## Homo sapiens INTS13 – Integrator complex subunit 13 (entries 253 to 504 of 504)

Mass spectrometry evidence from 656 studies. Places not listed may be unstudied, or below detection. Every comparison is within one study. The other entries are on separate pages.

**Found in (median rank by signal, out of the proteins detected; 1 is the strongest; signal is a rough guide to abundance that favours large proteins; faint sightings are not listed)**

  lung; rank 3700 of 9800 (2 studies, 3100 to 4300)
  PC-3 cells; rank 3000 of 6600 (8 studies, middle half 2400 to 3600)
  KMS-34 cells; rank 2600 of 4700 (1 study)
  pericytes; rank 3000 of 6500 (1 study)
  LM3 cells; rank 2700 of 5300 (1 study)
  OCI-AML3 cells; rank 2700 of 5200 (2 studies, 2500 to 2900)
  NCI-H2030 cells; rank 2800 of 5600 (2 studies, 2700 to 2900)
  HEK293T cells (Homo sapiens with Severe acute respiratory syndrome coronavirus 2); rank 2700 of 5200 (1 study)
  T24 cells; rank 3300 of 7700 (2 studies, 3200 to 3400)
  HAP1 cells; rank 3200 of 7100 (10 studies, middle half 2900 to 3400)
  tumor; rank 3000 of 6200 (1 study)
  dermal microvascular endothelial cells; rank 3100 of 6700 (2 studies, 2800 to 3400)
  A549-ACE2 cells; rank 2900 of 5700 (3 studies, 2300 to 3800)
  MDA-MB-231 cells; rank 2900 of 5700 (19 studies, middle half 2400 to 3200)
  mesangial cells; rank 3200 of 6800 (1 study)
  OE33 cells; rank 2800 of 5500 (1 study)
  AMO-1 cells; rank 2800 of 5300 (1 study)
  astrocytes (Homo sapiens with Severe acute respiratory syndrome coronavirus 2); rank 2900 of 5600 (1 study)
  medulloblastoma; rank 3400 of 7700 (2 studies, 3100 to 3600)
  renal proximal tubular epithelial cells; rank 3300 of 7500 (1 study)
  SK-MEL-239 cells; rank 2600 of 4700 (1 study)
  esophagus; rank 3000 of 5900 (2 studies, 2900 to 3000)
  HMC3 cells; rank 3500 of 8100 (2 studies, 3400 to 3500)
  BLM cells; rank 3400 of 7700 (1 study)
  A549 cells (Homo sapiens with Influenza A virus); rank 3200 of 7100 (4 studies, 2700 to 3600)
  melanoma; rank 3300 of 7400 (2 studies, 2300 to 4300)
  HUVEC-CS cells; rank 3000 of 5900 (1 study)
  glioblastoma stem cells; rank 2300 of 3400 (1 study)
  COR-L24 cells; rank 3600 of 8500 (1 study)
  HepG2 cells; rank 3300 of 7200 (15 studies, middle half 2900 to 3700)
  A549 cells (Homo sapiens with Severe acute respiratory syndrome coronavirus 2); rank 3000 of 6000 (2 studies, 2900 to 3100)
  VCaP cells; rank 3300 of 7100 (1 study)
  HUVEC; rank 3400 of 7500 (4 studies, 3200 to 3800)
  renal proximal tubular epithelial cells (Homo sapiens with BK polyomavirus); rank 3400 of 7500 (1 study)
  brain endothelial cells; rank 3600 of 8500 (1 study)
  MV4-11 cells; rank 3200 of 6700 (5 studies, 2400 to 3300)
  lung tumor; rank 3000 of 5900 (2 studies, 2900 to 3100)
  pancreatic cancer cells; rank 3100 of 6300 (3 studies, 1700 to 4000)
  NCI-H1975 cells; rank 3500 of 7900 (1 study)
  U-87 MG cells; rank 3500 of 7900 (2 studies, 3300 to 3700)
  germinal vesicle oocytes; rank 3100 of 6000 (1 study)
  choroid plexus organoids; rank 3200 of 6300 (1 study)
  pericytes (Homo sapiens with Human immunodeficiency virus 1 with Severe acute respiratory syndrome coronavirus 2); rank 3200 of 6500 (1 study)
  LNCaP cells; rank 3200 of 6300 (5 studies, 2400 to 3600)
  medulloblastoma tumor; rank 3600 of 8300 (1 study)
  HEK293 Flp-In cells; rank 3700 of 8400 (1 study)
  SCC13 cells; rank 2600 of 4400 (1 study)
  A431/CCKBR cells; rank 2400 of 3500 (1 study)
  hTERT RPE-1 cells; rank 3600 of 7800 (2 studies, 3300 to 3800)
  Caco-2 cells (Homo sapiens with Severe acute respiratory syndrome coronavirus 2); rank 2900 of 5200 (3 studies, 2800 to 3100)
  articular chondrocytes; rank 3400 of 7200 (1 study)
  aortic smooth muscle cells; rank 2900 of 5300 (1 study)
  breast; rank 3100 of 5900 (1 study)
  NCI-H660 cells; rank 4000 of 9500 (1 study)
  stem cell-derived cerebral organoids; rank 3000 of 5600 (1 study)
  synovial membrane; rank 3400 of 7000 (1 study)
  pericytes (Homo sapiens with Severe acute respiratory syndrome coronavirus 2); rank 3300 of 6500 (1 study)
  iPSC-derived microglia; rank 3400 of 6700 (2 studies, 3100 to 3600)
  cerebral organoids; rank 3500 of 7200 (4 studies, 2600 to 4100)
  aortic endothelial cells; rank 3800 of 8600 (1 study)
  MDA-MB-468 cells; rank 3400 of 6700 (3 studies, 1700 to 4000)
  pancreatic tumor; rank 3700 of 8200 (2 studies, 3400 to 4000)
  HEL cells; rank 3000 of 5500 (1 study)
  iPSC-derived midbrain progenitor cells; rank 3400 of 6700 (1 study)
  colon organoids; rank 3600 of 7500 (1 study)
  DU145 cells; rank 3300 of 6200 (2 studies, 2600 to 3900)
  limbal epithelial stem cells; rank 2700 of 4100 (1 study)
  TT cells; rank 3700 of 8100 (1 study)
  Ewing sarcoma xenograft tumors (Homo sapiens with Mus musculus); rank 3100 of 5600 (1 study)
  organotypic epidermis; rank 3400 of 6700 (1 study)
  metastatic pancreatic ductal adenocarcinoma tumor; rank 3500 of 7000 (1 study)
  nasal mucosa; rank 2700 of 4000 (1 study)
  skin tumor; rank 3400 of 6500 (1 study)
  luminal progenitor cells; rank 3200 of 5800 (1 study)
  hESC-derived organoids; rank 3600 of 7200 (1 study)
  naive pluripotent stem cells; rank 2800 of 4300 (1 study)
  HFFF-TERT fibroblasts (Homo sapiens with human cytomegalovirus); rank 3200 of 5800 (1 study)
  WM239A cells; rank 3600 of 7200 (1 study)
  urothelial tumoroids; rank 2600 of 3800 (1 study)
  neural stem cells; rank 3900 of 8400 (2 studies, 3000 to 4800)
  OVSAHO cells; rank 3000 of 5000 (1 study)
  HMy2.C1R cells; rank 3800 of 7700 (1 study)
  JHOC-5 cells; rank 3600 of 6900 (2 studies, 2900 to 4200)
  induced neurons; rank 3800 of 7600 (3 studies, 1200 to 3900)
  iPSC-derived astrocytes; rank 3600 of 6800 (4 studies, 2300 to 4700)
  AC16 cells; rank 3500 of 6500 (2 studies, 3200 to 3800)
  liver sinusoidal endothelial cells; rank 3600 of 6800 (1 study)
  lung endothelial cells; rank 4000 of 8500 (1 study)
  pleura; rank 3200 of 5500 (1 study)
  fibroblasts (Homo sapiens with human cytomegalovirus); rank 3500 of 6600 (1 study)
  22Rv1 cells; rank 3200 of 5600 (6 studies, 2300 to 3600)
  iPSC-derived dopaminergic neurons; rank 4100 of 8800 (1 study)
  OV81.2 cells; rank 3700 of 7200 (1 study)
  skin; rank 3200 of 5400 (1 study)
  SK-N-BE(2)-C cells; rank 3000 of 4700 (1 study)
  SK-OV-3 cells; rank 3100 of 4900 (1 study)
  kidney endothelial cells; rank 4000 of 8500 (1 study)
  pelvis bone marrow; rank 3300 of 5500 (1 study)
  MRC-5 cells (Homo sapiens with Simian adenovirus Y25 with Severe acute respiratory syndrome coronavirus 2); rank 3400 of 5900 (1 study)
  placenta barrier model; rank 3700 of 7000 (1 study)
  lung adenocarcinoma cells; rank 3700 of 7100 (2 studies, 3000 to 4400)
  HFF-1 cells; rank 3200 of 5400 (3 studies, 2200 to 3800)
  dermal lymphatic endothelial cells; rank 3000 of 4600 (1 study)
  neural progenitor cells; rank 3800 of 7300 (3 studies, 3500 to 3900)
  pancreatic stellate cells; rank 2900 of 4200 (1 study)
  MRC-5 cells; rank 3400 of 5900 (1 study)
  liver endothelial cells; rank 4100 of 8400 (1 study)
  brain microvascular endothelial cells; rank 3300 of 5300 (3 studies, 3100 to 3500)
  glioma stem cells; rank 3800 of 7000 (3 studies, 2400 to 4000)
  Calu-3 cells; rank 3900 of 7400 (2 studies, 2900 to 4800)
  HPAF-II cells; rank 3200 of 4900 (1 study)
  HFF-1 cells (Homo sapiens with Human betaherpesvirus 5); rank 3200 of 5100 (1 study)
  DAOY cells; rank 3500 of 5900 (2 studies, 3400 to 3700)
  A375R cells; rank 3400 of 5600 (1 study)
  cholangiocytes; rank 3900 of 7500 (1 study)
  blood outgrowth endothelial cells; rank 4200 of 8300 (1 study)
  SNU-387 cells; rank 3700 of 6300 (2 studies, 2900 to 4400)
  pluripotent stem cells; rank 3500 of 5600 (1 study)
  GP2d cells; rank 3600 of 6200 (1 study)
  cardiac endothelial cells; rank 4200 of 8400 (1 study)
  SK-MEL-147 cells; rank 4100 of 8000 (1 study)
  iPSC-derived myoblasts; rank 3500 of 5700 (1 study)
  LPS141 cells; rank 3800 of 6600 (1 study)
  kidney cortex; rank 3700 of 6200 (1 study)
  N/TERT keratinocytes; rank 3200 of 4700 (1 study)
  SKOV3-IP1 cells; rank 3700 of 6300 (1 study)
  BT40 cells; rank 3200 of 4600 (1 study)
  valve interstitial cells; rank 4100 of 7600 (1 study)
  hepatocytes; rank 3400 of 5200 (1 study)
  peripheral blood mononuclear cells; rank 3700 of 6100 (4 studies, 1400 to 4000)
  proximal tubular epithelial cells; rank 3800 of 6400 (1 study)
  endothelial colony forming cells; rank 4300 of 8300 (1 study)
  enteroids; rank 3800 of 6300 (1 study)
  NCI-H292 cells; rank 3700 of 6000 (1 study)
  PEO1 cells; rank 3800 of 6300 (1 study)
  liver spheroids; rank 3700 of 5900 (1 study)
  neurons; rank 3600 of 5800 (1 study)
  ovarian tumor; rank 4100 of 7300 (3 studies, 2700 to 4100)
  Capan-2 cells; rank 3300 of 4900 (1 study)
  H441 cells; rank 4200 of 7700 (2 studies, 4100 to 4400)
  granulosa cells; rank 3600 of 5700 (1 study)
  MEG-01 cells; rank 4100 of 7300 (2 studies, 3200 to 5000)
  bronchial epithelial cells; rank 3600 of 5500 (1 study)
  OV231 cells; rank 4100 of 7200 (1 study)
  prostate cancer organoids; rank 4100 of 7100 (1 study)
  liver; rank 3800 of 6000 (3 studies, 2700 to 4100)
  double-positive cells; rank 3700 of 5800 (1 study)
  A549-ACE2 cells (Homo sapiens with Severe acute respiratory syndrome-related coronavirus); rank 3700 of 5700 (1 study)
  dermal fibroblasts; rank 4000 of 6400 (3 studies, 1900 to 5000)
  colon; rank 3700 of 5600 (2 studies, 2700 to 4700)
  1BR3-hTERT cells; rank 4300 of 7400 (1 study)
  LS174T cells; rank 3800 of 6000 (1 study)
  BE(2)-C cells; rank 4300 of 7400 (1 study)
  bronchial epithelial cells (Homo sapiens with Severe acute respiratory syndrome coronavirus 2); rank 3700 of 5400 (1 study)
  bronchial epithelial cells (Homo sapiens with Severe acute respiratory syndrome-related coronavirus); rank 3700 of 5400 (1 study)
  H460 cells; rank 4100 of 6500 (1 study)
  anterior lens capsule; rank 3700 of 5500 (1 study)
  iPSC-derived macrophages; rank 4800 of 9100 (1 study)
  colorectal tumor; rank 5100 of 10000 (1 study)
  vertebra; rank 3900 of 5700 (1 study)
  telencephalic organoids; rank 4000 of 5900 (1 study)
  iPSC-derived cardiomyocytes; rank 4100 of 6200 (3 studies, 3400 to 4200)
  mammary xenograft tumor (Homo sapiens with Mus musculus); rank 4700 of 8100 (1 study)
  skin fibroblasts; rank 4500 of 7300 (2 studies, 3700 to 5300)
  exocrine pancreas parenchyma; rank 4000 of 5900 (1 study)
  pancreas; rank 4200 of 6400 (1 study)
  SK-MEL-2 cells; rank 4300 of 6600 (1 study)
  patient-derived tumoroids; rank 4400 of 6600 (1 study)
  transplanted colon organoids; rank 4400 of 6700 (1 study)
  cardiac organoids; rank 4400 of 6600 (1 study)
  MCF7 and T47D cells; rank 4700 of 7400 (1 study)
  RCC4 cells; rank 4400 of 6300 (1 study)
  liver metastasis; rank 4800 of 7000 (1 study)
  IMR-90 cells; rank 4900 of 7500 (1 study)
  iPSC-derived retinal pigment epithelium; rank 5200 of 7600 (1 study)

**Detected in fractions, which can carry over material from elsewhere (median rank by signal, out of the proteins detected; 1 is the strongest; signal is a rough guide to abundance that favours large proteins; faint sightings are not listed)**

  Huh7 cells, nucleus; rank 690 of 4200 (1 study)
  HEK293 cells, chromatin; rank 740 of 4500 (1 study)
  foreskin fibroblasts, nucleus; rank 1000 of 4500 (1 study)
  naive pluripotent stem cells, chromatin; rank 1400 of 5600 (1 study)
  RPE1 cells, chromatin; rank 1400 of 4600 (1 study)
  fibroblasts, nucleus (Homo sapiens with Murine respirovirus); rank 1700 of 6600 (1 study)
  fibroblasts, nucleus; rank 1700 of 6600 (1 study)

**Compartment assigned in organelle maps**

  nucleus; U2OS cells, NCI-H1568 cells, NCI-H1975 cells, NCI-H2009 cells, NCI-H727 cells, Flp-In 293 cells, HEK293 cells, SGBS preadipocytes, THP-1 cells, iNeurons

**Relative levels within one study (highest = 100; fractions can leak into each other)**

  NB4 cells 100, ME-1 cells 98, PL-21 cells 94, SET-2 cells 89, down to THP-1 cells 43
  SU.86.86 cells 100, KYSE-270 cells 80, COR-L24 cells 47, TT cells 40
  K562 cells 100, NCI-H2030 cells 91, Jurkat cells 89, MCF7 cells 87, down to SK-MEL-147 cells 44
  Panc 10.05 cells 100, SW1990 cells 44, MIA PaCa-2 cells 41, PANC-1 cells 40, down to HPAC cells 32
  KURAMOCHI cells 100, NIH:OVCAR-3 cells 67, IGROV1 cells 45, ES-2 cells 44, down to CaOV3 cells 24
  fractions of neural stem cells: nucleus 100, whole 40, cytosol 26
  fractions of MDA-MB-231 cells: small extracellular vesicles 100, large extracellular vesicles 49, blebbisomes 38, motile vesicles 19

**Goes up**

  EBV infection (2 days) vs uninfected [primary B cells isolated from human peripheral blood and cultured]: 1.4-fold (n=3)
  EBV infection (4 days) vs uninfected [primary B cells isolated from human peripheral blood and cultured]: 1.4-fold (n=3)
  EBV infection (7 days) vs uninfected [primary B cells isolated from human peripheral blood and cultured]: 1.4-fold (n=3)
  EBV infection (14 days) vs uninfected [primary B cells isolated from human peripheral blood and cultured]: 1.4-fold (n=3)
  EBV infection (28 days) vs uninfected [primary B cells isolated from human peripheral blood and cultured]: 1.3-fold (n=3)
  hESC-macrophage engraftment vs no macrophages, day 3 [engineered cardiac microtissues from human embryonic stem cell-derived cardiomyocytes and fibroblasts]: 2.3-fold (n=7)
  invasive carcinoma vs FOXJ1-negative epithelium [laser-microdissected epithelial cells from human fallopian tube lesions and high-grade serous carcinoma]: 1.8-fold (n=6)
  CSC-enriched spheroids in serum-free 3D culture vs adherent parental cells in serum-containing medium [human HCT116 colorectal cancer cells]: 2.4-fold (n=3)
  MLN4924 vs DMSO in complete medium [human HEK293T cells]: 1.6-fold (n=4)
  iPSC 201B7 vs parental dermal fibroblasts [human induced pluripotent stem cells 201B7 vs human dermal fibroblasts HDF1388 in culture]: 2.2-fold (n=3)
  lung tumor vs normal tumor-adjacent tissue [lung tissue of non-small cell lung cancer patients]: 1.5-fold (n=25)
  500 nM brequinar (7 days) vs DMSO [human PaTu-8902 pancreatic cancer cells]: 1.4-fold (n=3)
  5 uM brequinar (7 days) vs DMSO [human PaTu-8902 pancreatic cancer cells]: 1.4-fold (n=3)

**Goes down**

  24 h after induction vs uninduced, both DMSO vehicle [chromatin fraction of human BLaER1 cells]: 2-fold (n=3)
  RS-35d (20 µM, 24 h) vs DMSO vehicle [human BxPC-3 pancreatic ductal adenocarcinoma cells]: 2-fold (n=3)
  interferon gamma (600 ng/ml, 48 h) vs DMSO vehicle control [colorectal cancer patient-derived organoid cells expanded in culture]: 1.4-fold (n=3)
  cortical organoids (IDMA medium) vs undifferentiated iPSCs [10-week cortical organoids differentiated from human induced pluripotent stem cells vs human induced pluripotent stem cells (UCLiOO017-A-1 line)]: 5.3-fold (n=3)
  cortical organoids (BrainPhys medium) vs undifferentiated iPSCs [10-week cortical organoids differentiated from human induced pluripotent stem cells vs human induced pluripotent stem cells (UCLiOO017-A-1 line)]: 12-fold (n=3)
  miR-940 overexpression vs control pre-miR transfection [human HT-1080 fibrosarcoma cells]: 1.7-fold (n=4)
  DMAG-17 (3 days) vs untreated [proliferative early-passage human IMR90 lung fibroblasts]: 1.9-fold (n=3)
  Ngn2-induced neurons (18 days) vs hiPSCs [human hiPSC-derived Ngn2-induced neurons vs human hiPSCs]: 2.3-fold (n=2)
  day 14 of neuronal induction vs undifferentiated iPSCs [human iPSC-derived cells carrying doxycycline-inducible NGN2, cultured feeder-free]: 1.5-fold (n=3)
  day 10 of neuronal differentiation vs undifferentiated iPSCs [human KOLF2.1J iPSCs differentiated into neurons in culture]: 1.8-fold (n=5)
  day 14 of neuronal differentiation vs undifferentiated iPSCs [human KOLF2.1J iPSCs differentiated into neurons in culture]: 2.2-fold (n=5)
  day 21 of neuronal differentiation vs undifferentiated iPSCs [human KOLF2.1J iPSCs differentiated into neurons in culture]: 2.7-fold (n=5)
  day 28 of neuronal differentiation vs undifferentiated iPSCs [human KOLF2.1J iPSCs differentiated into neurons in culture]: 4.4-fold (n=5)
  day 21 of differentiation vs day 0 iPSCs [human Ff-I01 iPSCs differentiated into hepatocyte-like cells in 2D culture]: 1.4-fold (n=3)
  apical-out suspension culture vs Matrigel culture, both in differentiation medium for 6 days [human jejunal enteroids derived from adult stem cells]: 3.2-fold (n=4)
  chronic BRAF-inhibitor resistant vs parental, both DMSO-treated [human K029A melanoma cells]: 1.3-fold (n=3)
  10 nM R1881 vs ethanol vehicle [human LNCaP cells grown in charcoal-stripped serum medium]: 1.6-fold (n=3)
  IGF1 supplementation vs none, day 7 of differentiation [primary human myotubes differentiated in culture from skeletal muscle myoblasts in serum-free medium]: 1.8-fold (n=4)
  wheldone (1 µM, 24 h) vs DMSO [human OVCAR3 ovarian cancer cells]: 1.5-fold (n=3)
  EZH2 inhibitor vs DMSO [human SU-DHL-6 diffuse large B cell lymphoma cells]: 1.6-fold (n=4)
  aging vs control [human WI-38 fibroblast cells]: 1.7-fold

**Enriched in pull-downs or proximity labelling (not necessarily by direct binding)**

  BRD9-TurboID vs mCherry-TurboID control [streptavidin pull-downs of biotinylated proteins from human A549 cells expressing BRD9-TurboID vs streptavidin pull-downs of biotinylated proteins from human A549 cells expressing mCherry-TurboID]: 2.5-fold (n=3)
  BirA*-ARGLU1 pull-down vs BirA* alone, both vehicle-treated [BioID streptavidin pull-downs of BirA*-ARGLU1 from human Flp-In T-REx 293 cells vs streptavidin pull-downs of BirA* control from human Flp-In T-REx 293 cells]: quantified only in ARGLU1 vehicle (n=2)
  SRBD1-HA pull-down vs parental cells without HA tag [anti-HA pull-downs from formaldehyde-crosslinked human HAP1 cells]: 2.1-fold (n=4)
  full-length RNPS1-UltraID vs NLS-UltraID control [streptavidin pull-downs of biotinylated proteins from human HEK293 Flp-In T-REx cells expressing Myc-UltraID constructs]: 6.9-fold (n=4)
  INTS10 pull-down vs GFP control [tandem affinity purifications from human HEK Flp-In cells]: 4500-fold (n=4)
  INTS13 C-terminal deletion pull-down vs GFP control, normal growth [tandem affinity purifications from human HEK Flp-In cells]: 120000-fold (n=4)
  INTS13 C-terminal deletion pull-down vs GFP control, glucose starvation [tandem affinity purifications from human HEK Flp-In cells]: 920-fold (n=4)
  INTS13 C-terminal deletion pull-down vs GFP control, EGF stimulation [tandem affinity purifications from human HEK Flp-In cells]: 2200-fold (n=4)
  INTS13 C-terminal deletion pull-down vs GFP control, heat stress [tandem affinity purifications from human HEK Flp-In cells]: 570-fold (n=4)
  H1.2 pull-down vs empty beads [Strep-Tactin pull-downs from human HEK293T cell lysate]: quantified only in H1.2 (n=3)
  TurboID-FOXN4 pull-down vs TurboID alone [streptavidin pull-downs from human 293T cells expressing TurboID]: 3.1-fold (n=3)
  CXXC1 pull-down vs IgG control [anti-IgG, anti-CXXC1 and anti-SETD1 immunoprecipitations from human multiple myeloma cells]: quantified only in CXXC1 IP (n=4)
  TurboID-TRIM52 pull-down vs TurboID-EGFP pull-down, both with epoxomicin [streptavidin pull-downs of biotinylated proteins from human RKO cells expressing TurboID-TRIM52 vs streptavidin pull-downs of biotinylated proteins from human RKO cells expressing TurboID-EGFP]: 3.3-fold (n=3)
  HA-RPB3 pull-down vs untagged control pull-down [anti-HA pull-downs of the chromatin fraction from human U2OS SPT6-AID cells]: quantified only in HA-RPB3 control (n=3)

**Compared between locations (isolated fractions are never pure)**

  nucleus vs cytosol, resting cells [Homo sapiens CD4+ T cells]: 3.5-fold higher (n=3)
  fibroblasts vs iPSCs [Homo sapiens]: 1.4-fold lower (n=3)
  foreskin fibroblasts vs HS980 embryonic stem cells [Homo sapiens]: 1.5-fold lower (n=3)
  nuclear vs cytoplasmic fraction, mock-infected [Homo sapiens foreskin fibroblasts]: 11-fold higher (n=3)
  nuclear fraction vs cytoplasmic fraction [Homo sapiens HEK293F cells]: 7.4-fold higher (n=4)
  HUVECs vs iPSCs [Homo sapiens]: 2-fold lower (n=3)
  neurites vs somata, wild-type ZNF804A [Homo sapiens iPSC-derived cortical neurons]: 2.7-fold lower (n=5)
  KURAMOCHI vs OVSAHO cells [Homo sapiens]: 3-fold higher (n=6)
  KURAMOCHI vs CAOV3 cells [Homo sapiens]: 4.2-fold higher (n=6)
  MoVes vs small EVs [extracellular vesicles from human MDA-MB-231 breast cancer cells]: 5.1-fold lower (n=3)
  nucleus vs whole cell input [human neural stem cells]: 2.5-fold higher (n=4)
  nucleus vs cytosol [human neural stem cells]: 3.8-fold higher (n=4)

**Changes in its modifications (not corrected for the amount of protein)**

  S596 phosphorylation (Q9NVM9): vvDD-IL2 vaccinia virus infection vs mock [human PANC-1 pancreatic carcinoma cells]: 1.7-fold higher (n=4)
  S626 phosphorylation (Q9NVM9): activation for 6 h vs unstimulated [human Jurkat T cells]: 2.8-fold lower (n=3)